Title: Pseudomonas putida tolR (Tol-Pal system protein TolR)

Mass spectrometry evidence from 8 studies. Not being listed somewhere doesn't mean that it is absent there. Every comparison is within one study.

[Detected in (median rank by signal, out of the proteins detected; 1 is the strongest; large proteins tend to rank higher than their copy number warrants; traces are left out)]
- cultured cells [#1200 of 2000 (8 studies, middle half 1100 to 1300)]

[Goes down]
- Pseudomonas putida KT2440 CRISPRi strains engineered for isoprenol production | CRISPRi PP_0812+PP_0815+PP_4189 vs control strain | 2.4× (n=3)
- Pseudomonas putida KT2440 cells in early exponential growth | 30 mM NaF vs no NaF in PP_3125 deletion | 1.6× (n=3)